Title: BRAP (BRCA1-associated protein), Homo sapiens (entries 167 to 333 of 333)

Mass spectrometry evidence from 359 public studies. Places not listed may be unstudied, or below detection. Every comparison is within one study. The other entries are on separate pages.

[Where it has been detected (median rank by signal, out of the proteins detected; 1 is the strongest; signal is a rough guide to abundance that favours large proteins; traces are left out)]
double-positive cells — rank 3900 of 5800 (1 study)
Ewing sarcoma cells — rank 4400 of 7300 (1 study)
neurons — rank 3900 of 5800 (1 study)
HaCaT cells — rank 4700 of 8400 (3 studies, 3400 to 4700)
colorectal cancer organoids — rank 4000 of 6200 (1 study)
BT-20 cells — rank 4600 of 8100 (1 study)
Caco-2 cells (Homo sapiens with Severe acute respiratory syndrome coronavirus 2) — rank 4000 of 6100 (2 studies, 3300 to 4700)
SKOV3-IP1 cells — rank 4100 of 6300 (1 study)
MCF-7 cells — rank 4400 of 7300 (12 studies, middle half 4000 to 4900)
Merkel cell carcinoma xenograft tumor (Homo sapiens with Mus musculus) — rank 5300 of 11000 (1 study)
medulloblastoma — rank 4400 of 7200 (1 study)
Flp-In 293 cells — rank 4500 of 7700 (1 study)
BLM cells — rank 4500 of 7700 (1 study)
GP2d cells — rank 4100 of 6200 (1 study)
NCI-H1568 cells — rank 4400 of 7200 (1 study)
IMR-90 cells — rank 4500 of 7500 (1 study)
KM12C cells — rank 4300 of 6800 (1 study)
293T cells — rank 4500 of 7600 (1 study)
293T cells (Homo sapiens with Severe acute respiratory syndrome coronavirus 2) — rank 4500 of 7600 (1 study)
KM12 cells — rank 4300 of 6700 (1 study)
KM12SM cells — rank 4300 of 6700 (1 study)
iPSC-derived dopaminergic neurons — rank 4900 of 8800 (1 study)
cholangiocytes — rank 4500 of 7500 (1 study)
cardiac endothelial cells — rank 4800 of 8400 (1 study)
U-87 MG cells — rank 4700 of 7900 (2 studies, 4500 to 4800)
neural progenitor cells — rank 4500 of 7500 (2 studies, 4300 to 4800)
KG-1 cells — rank 4100 of 6000 (1 study)
OCI-AML2 cells — rank 4100 of 6100 (1 study)
WM239A cells — rank 4500 of 7200 (1 study)
SD-1 cells — rank 4000 of 5700 (1 study)
EOL-1 cells — rank 4000 of 5900 (1 study)
GAMG cells — rank 4400 of 7000 (2 studies, 4400 to 4500)
lentoid bodies — rank 4900 of 8700 (1 study)
LS180 cells — rank 5500 of 11000 (1 study)
urothelial cells — rank 4600 of 7500 (1 study)
SK-MEL-147 cells — rank 4800 of 8000 (1 study)
CD34+ hematopoietic stem/progenitor cells — rank 4400 of 7000 (1 study)
OCI-AML5 cells — rank 4100 of 5900 (1 study)
Huh7 cells (Homo sapiens with MERS coronavirus) — rank 4400 of 6900 (1 study)
BJ-5ta cells — rank 4300 of 6400 (1 study)
SK-N-BE(2) cells — rank 4400 of 6800 (2 studies, 4200 to 4600)
mobilized peripheral blood CD34+ cells — rank 4900 of 8300 (1 study)
microglia — rank 4600 of 7200 (1 study)
DLD-1 cells — rank 4700 of 7800 (4 studies, 1700 to 6100)
urothelial cells (Homo sapiens with BK polyomavirus) — rank 4700 of 7500 (1 study)
peripheral blood mononuclear cells — rank 4400 of 6600 (1 study)
EA.hy926 cells — rank 4800 of 7900 (2 studies, 4100 to 5500)
head and neck squamous cell carcinoma tumor — rank 5200 of 9200 (1 study)
LS1034 cells — rank 4800 of 7900 (1 study)
H441 cells — rank 4800 of 7700 (2 studies, 4400 to 5100)
Huh7 cells — rank 4800 of 7900 (6 studies, 4600 to 4900)
hTERT RPE-1 cells — rank 4800 of 7800 (2 studies, 4300 to 5400)
HEK293 Flp-In cells — rank 5000 of 8400 (1 study)
K029A cells — rank 4500 of 6600 (1 study)
Calu-3 cells (Homo sapiens with Severe acute respiratory syndrome coronavirus 2) — rank 4700 of 7400 (3 studies, 3700 to 5200)
articular chondrocytes — rank 4700 of 7200 (1 study)
synovial membrane — rank 4600 of 7000 (1 study)
leukemic stem/progenitor cells — rank 4900 of 7800 (1 study)
SEM cells — rank 5100 of 8100 (1 study)
SW1990 cells — rank 4700 of 7000 (1 study)
PANC-1 cells — rank 5100 of 8200 (2 studies, 4800 to 5500)
A2780 cells — rank 4900 of 7600 (2 studies, 4700 to 5200)
Huh7 cells (Homo sapiens with Severe acute respiratory syndrome coronavirus 2) — rank 4900 of 7600 (1 study)
iPSC-derived endothelial cells — rank 4700 of 6700 (1 study)
SK-MEL-2 cells — rank 5100 of 8000 (1 study)
skin organoid epidermis — rank 4800 of 7100 (1 study)
LPS141 cells — rank 5200 of 8200 (1 study)
lung — rank 5700 of 9800 (2 studies, 5500 to 5800)
COR-L24 cells — rank 5300 of 8500 (1 study)
PSN1 cells — rank 5400 of 8900 (1 study)
OV81.2 cells — rank 4900 of 7200 (1 study)
NCI-H1975 cells — rank 5200 of 7900 (1 study)
ovarian tumor — rank 5300 of 8100 (2 studies, 4900 to 5600)
Calu-3 cells — rank 5000 of 7400 (2 studies, 4900 to 5200)
MDA-MB-468 cells — rank 6100 of 11000 (1 study)
retinal pigment epithelium — rank 5000 of 7100 (1 study)
SW480 cells — rank 5300 of 8200 (4 studies, 1600 to 5800)
T-REx-293 cells — rank 5600 of 8900 (1 study)
HepG2 cells — rank 5400 of 8200 (3 studies, 4400 to 5600)
SW620 cells — rank 5300 of 7900 (1 study)
prefrontal cortex — rank 5600 of 8500 (1 study)

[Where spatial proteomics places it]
nucleus (UniProt gives cytoplasm) — U2OS cells, Flp-In 293 cells
ribosome — SGBS adipocytes

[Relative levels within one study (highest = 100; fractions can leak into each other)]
haematopoietic and lymphoid cancer cell lines 100, autonomic ganglia cancer cell lines 92, pleura cancer cell lines 82, prostate cancer cell lines 68, down to upper aerodigestive tract cancer cell lines 46
K562 cells 100, A431 cells 61, BLM cells 53, Jurkat cells 50, down to NCI-H2030 cells 27
AsPC-1 cells 100, Panc 10.05 cells 53, MIA PaCa-2 cells 50, PANC-1 cells 20, down to HPAC cells 11
PH5CH-LTm cells 100, PH5CM-LTb1 cells 81, Huh-6 cells 76, PLC/PRF/5 cells 64, down to SNU-182 cells 33
MOLM-16 cells 100, K562 cells 79, NOMO-1 cells 48
fractions of HEK293T cells: whole 100, microsomes 77, REEP5-positive ER membrane vesicles 44

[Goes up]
90 days of differentiation vs undifferentiated stem cells, in human neocortex-derived neuroepithelial stem cell cultures: 3.6-fold (n=3)
auxin-induced UPF1 depletion (15 h) vs DMSO, in human HCT116 cells with auxin-inducible degron-tagged UPF1: 1.6-fold (n=5)
auxin-induced UPF1 depletion (18 h) vs DMSO, in human HCT116 cells with auxin-inducible degron-tagged UPF1: 1.6-fold (n=5)
auxin-induced UPF1 depletion (24 h) vs DMSO, in human HCT116 cells with auxin-inducible degron-tagged UPF1: 1.8-fold (n=4)
ATP5MG-tFT expression vs no fusion protein, in human HEK293 Flp-In T-REx cells: quantified only in ATP5MG-tFT (n=4)
MG132 vs DMSO in complete medium, in human HEK293T cells: 1.7-fold (n=4)
MG132 vs DMSO in cysteine-free medium, in human HEK293T cells: 1.5-fold (n=4)
hepatocellular carcinoma tumor vs adjacent non-tumor tissue, in liver tissue from patients with hepatocellular carcinoma: 2.9-fold (n=124)
FGF2 (24 h) vs control, in human MCF-7 breast cancer cells: 1.5-fold (n=3)
hypoxia (1% O2) vs normoxia, in mitochondria isolated from human MCF-7 cells: 6.9-fold
palbociclib (7 days) vs DMSO, serum-free medium for the last 24 h, in human MDA-MB-231 breast cancer cells: 1.4-fold (n=3)
PC3 prostate cancer cells vs benign RWPE-1 cells, both in MEM, in human PC3 prostate cancer cells vs human RWPE-1 benign prostate epithelial cells: 1.6-fold (n=3)

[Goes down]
cortical organoids (IDMA medium) vs undifferentiated iPSCs, in 10-week cortical organoids differentiated from human induced pluripotent stem cells vs human induced pluripotent stem cells (UCLiOO017-A-1 line): 1.9-fold (n=3)
cortical organoids (BrainPhys medium) vs undifferentiated iPSCs, in 10-week cortical organoids differentiated from human induced pluripotent stem cells vs human induced pluripotent stem cells (UCLiOO017-A-1 line): 1.8-fold (n=3)
STM METTL3 inhibitor vs DMSO, in cultured human cells: 1.4-fold (n=4)
rosiglitazone vs solvent control, in adipocytes differentiated in culture from stromal vascular fraction cells of human subcutaneous adipose tissue: 1.8-fold (n=7)
cycloheximide (100 µg/ml, 24 h) vs DMSO, in human HEK293 cells: 1.3-fold (n=3)
hypoxia (1% O2, 1 week) vs normoxia (21% O2), in human HEK293 wild-type cells: 1.7-fold (n=3)
cysteine-free medium vs complete medium (24 h), in human HEK293T cells: 1.5-fold (n=4)
narciclasine (24 h) vs DMSO, in human HMC3 microglial cells: 1.5-fold (n=3)
PHLDA1 silencing vs control shRNA, in human IMR-32 neuroblastoma cells stably transduced with shRNA lentivirus: 1.5-fold (n=5)
Ngn2-induced neurons (18 days) vs hiPSCs, in human hiPSC-derived Ngn2-induced neurons vs human hiPSCs: 1.7-fold (n=2)
day 1 vs day 0 of neuronal differentiation, in H9 human embryonic stem cells differentiating into induced neurons by NGN2 induction: 1.4-fold (n=2)
day 2 vs day 0 of neuronal differentiation, in H9 human embryonic stem cells differentiating into induced neurons by NGN2 induction: 1.6-fold (n=2)
day 4 vs day 0 of neuronal differentiation, in H9 human embryonic stem cells differentiating into induced neurons by NGN2 induction: 1.6-fold (n=2)
day 6 vs day 0 of neuronal differentiation, in H9 human embryonic stem cells differentiating into induced neurons by NGN2 induction: 1.8-fold (n=2); this study has 3 more such comparisons
day 60 vs day 5 of maturation, cTnC D65A mutant, in human iPSC-derived cardiomyocytes: quantified only in D65A day 5 (n=3)
day 17 of differentiation vs day 0, in human induced pluripotent stem cells differentiated into keratinocytes in culture: 1.7-fold (n=5)
day 7 of neuronal differentiation vs undifferentiated iPSCs, in human KOLF2.1J iPSCs differentiated into neurons in culture: 1.6-fold (n=5)
day 14 of neuronal differentiation vs undifferentiated iPSCs, in human KOLF2.1J iPSCs differentiated into neurons in culture: 1.7-fold (n=5)
day 21 of neuronal differentiation vs undifferentiated iPSCs, in human KOLF2.1J iPSCs differentiated into neurons in culture: 2-fold (n=5)
day 28 of neuronal differentiation vs undifferentiated iPSCs, in human KOLF2.1J iPSCs differentiated into neurons in culture: 2.3-fold (n=5)
HSV-1 (MOI 0.1, 5 days) vs mock infection, in human iPSC-derived (KOLF2.1J) neurons differentiated for 21 days: 1.6-fold (n=3)
day 4 of differentiation vs day 0 iPSCs, in human Ff-I01 iPSCs differentiated into hepatocyte-like cells in 2D culture: 1.6-fold (n=2)
day 7 of differentiation vs day 0 iPSCs, in human Ff-I01 iPSCs differentiated into hepatocyte-like cells in 2D culture: 2-fold (n=3)
day 9 of differentiation vs day 0 iPSCs, in human Ff-I01 iPSCs differentiated into hepatocyte-like cells in 2D culture: 2-fold (n=3)
day 11 of differentiation vs day 0 iPSCs, in human Ff-I01 iPSCs differentiated into hepatocyte-like cells in 2D culture: 1.9-fold (n=3); this study has 3 more such comparisons
FT709 (10 µM, 24 h) vs DMSO, in human MDA-MB-231 breast cancer cells: 1.6-fold (n=4)
WEHI-092 (6 h) vs DMSO, in human MDA-MB-231 breast cancer cells: 1.6-fold (n=5)
WEHI-092 (10 µM, 24 h) vs DMSO, in human MiaPaCa-2 pancreatic cancer cells: 2.4-fold (n=5)
E14 (1 µM, 18 h) vs DMSO, in human MM.1S multiple myeloma cells: 1.5-fold (n=4)
1 mM glyoxal (48 h) vs untreated, in primary human umbilical vein endothelial cells (HUVEC): 1.9-fold (n=4)

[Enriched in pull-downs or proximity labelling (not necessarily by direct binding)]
BirA-ADAR1 p150 vs BirA-GFP, untreated, in BioID proximity-labeling pull-downs from human Flp-In T-REx 293 cells: quantified only in p150 untreated (n=3)
BirA-ADAR1 p150 vs BirA-GFP, both interferon alpha 2a treated, in BioID proximity-labeling pull-downs from human Flp-In T-REx 293 cells: quantified only in p150 IFN (n=3)
BirA-ADAR1 p150 vs BirA-GFP, both poly(I:C) treated, in BioID proximity-labeling pull-downs from human Flp-In T-REx 293 cells: 2.3-fold (n=3)
BirA-ADAR1 p150 EAA mutant vs BirA-GFP, both interferon alpha 2a treated, in BioID proximity-labeling pull-downs from human Flp-In T-REx 293 cells: quantified only in p150 EAA IFN (n=3)
IQGAP3 promoter region 1 DNA pull-down vs control pull-down, in biotinylated DNA pull-downs from nuclear extracts of human glioblastoma stem cells: quantified only in promoter region 1 (n=2)
BirA*-FLAG-HDLBP induced (doxycycline) vs uninduced, both with biotin, in streptavidin pull-downs of biotinylated proteins from human HEK293 Flp-In T-REx cells carrying BirA*-FLAG-HDLBP: quantified only in HDLBP BioID (n=2)
TurboID-RNF10 (24 h) pull-down vs TurboID-eGFP (6 h induction) pull-down, in streptavidin pull-downs of biotinylated proteins from human HEK293 Flp-In cells expressing TurboID-RNF10 vs streptavidin pull-downs of biotinylated proteins from human HEK293 Flp-In cells expressing TurboID-eGFP: 2.6-fold (n=3)
HDAC1-BirA* pull-down vs BirA*-NLS, in streptavidin pull-downs from human HEK293T cells transiently expressing BirA* fusion proteins: 2.3-fold (n=3)
ubiquitin pull-down vs empty beads, in Strep-Tactin pull-downs from human HEK293T cell lysate: quantified only in ubiquitin (n=3)
Strep-tagged ubiquitin pull-down vs empty beads, in Strep-Tactin pull-downs from human HEK293T whole cell extract: 220-fold (n=3)
OTULIN activity-based probe pull-down vs no-probe control, in streptavidin pull-downs from ATP-depleted lysates of human Jurkat T cells: quantified only in OTULIN probe (n=4)
ARNTL pull-down vs IgG, cells in FBS, in RIME pull-downs from human LNCaP prostate cancer cells: quantified only in ARNTL FBS (n=4)
BirA*-KRasG12V pull-down vs BirA* alone, cells on plastic dishes, in streptavidin pull-downs from a human pancreatic cell line (KP4, Suit-2 or h6c7) expressing BirA* constructs: quantified only in KRas plastic (n=3)

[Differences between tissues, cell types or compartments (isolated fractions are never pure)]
nucleus vs cytosol, resting cells, in Homo sapiens CD4+ T cells: 4-fold lower (n=3)
membrane/organelle fraction vs cytosol, resting cells, in Homo sapiens CD4+ T cells: 2.9-fold lower (n=3)
microsomes vs cell lysate, in human HEK293T cells expressing cleavable epitope-tagged REEP5: 1.4-fold lower (n=3)
HepG2 cells vs PH5CH hepatocytes, in Homo sapiens: 1.8-fold lower (n=3)

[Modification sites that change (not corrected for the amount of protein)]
K385 ubiquitylation (GlyGly on lysine) (Q7Z569): atrial fibrillation vs sinus rhythm, in left atrial appendage tissue of patients undergoing cardiac valve surgery: 1.7-fold lower (n=3)
S117 phosphorylation (Q7Z569): MRTX1257 (24 h) vs DMSO, in human NCI-H358 lung cancer cells: 1.3-fold lower (n=4)
S117 phosphorylation (Q7Z569): activation for 6 h vs unstimulated, in human Jurkat T cells: 1.5-fold lower (n=3)
S117 phosphorylation (Q7Z569): cisplatin for 24 h vs untreated, V5-CT45 cells, in human OVCAR5 ovarian cancer cells: 1.8-fold lower (n=4)
S117 phosphorylation (Q7Z569): vvDD-IL2 vaccinia virus infection vs mock, in human PANC-1 pancreatic carcinoma cells: 1.4-fold lower (n=4)
S117 phosphorylation (Q7Z569): DYRK1B-SFB overexpression (doxycycline, 36 h) vs DYRK1B control line, in human RPE1 epithelial cells: 1.4-fold lower (n=2)
S117 phosphorylation (Q7Z569): 2 µM rosiglitazone vs solvent control, in differentiated human SGBS adipocytes at day 12: 8.6-fold higher (n=4)
S117 phosphorylation (Q7Z569): 4 days vs 0 min of differentiation, in human pluripotent stem cells differentiating into cerebral organoids: 1.7-fold lower (n=4)
S117 phosphorylation (Q7Z569): 8 days vs 0 min of differentiation, in human pluripotent stem cells differentiating into cerebral organoids: 1.8-fold lower (n=4)
S119 phosphorylation (Q7Z569): 2 µM rosiglitazone vs solvent control, in differentiated human SGBS adipocytes at day 12: 1.9-fold higher (n=4)
S119 phosphorylation (Q7Z569): differentiated adipocytes (solvent) vs preadipocytes, in differentiated human SGBS adipocytes at day 12 vs human SGBS preadipocytes: 2.5-fold lower (n=4)
S52 phosphorylation (Q7Z569): LB-100 (4 µM, 12 h) vs untreated, in human SW-480 colorectal adenocarcinoma cells: 1.7-fold higher (n=4)
S93 phosphorylation (Q7Z569): DYRK1B-SFB overexpression (doxycycline, 36 h) vs DYRK1B control line, in human RPE1 epithelial cells: 2.6-fold higher (n=2)
S97 phosphorylation (Q7Z569): cisplatin for 24 h vs untreated, V5-CT45 cells, in human OVCAR5 ovarian cancer cells: 1.8-fold lower (n=4)
S97 phosphorylation (Q7Z569): DYRK1A(WT)-SFB overexpression vs parental, in human RPE-1 retinal pigment epithelial cells: 1.4-fold lower (n=4)
S97 phosphorylation (Q7Z569): kinase-dead DYRK1A(K188R)-SFB vs wild-type DYRK1A-SFB overexpression, in human RPE-1 retinal pigment epithelial cells: 1.6-fold higher (n=4)
S97 phosphorylation (Q7Z569): 8 days vs 0 min of differentiation, in human pluripotent stem cells differentiating into cerebral organoids: 1.4-fold lower (n=4)
T99 phosphorylation (Q7Z569): DYRK1B-SFB overexpression (doxycycline, 36 h) vs DYRK1B control line, in human RPE1 epithelial cells: 1.7-fold lower (n=2)
Y373 phosphotyrosine (Q7Z569): pirtobrutinib vs DMSO in BTK L528W cells, in human TMD8 lymphoma cells expressing BTK: 2.2-fold lower (n=3)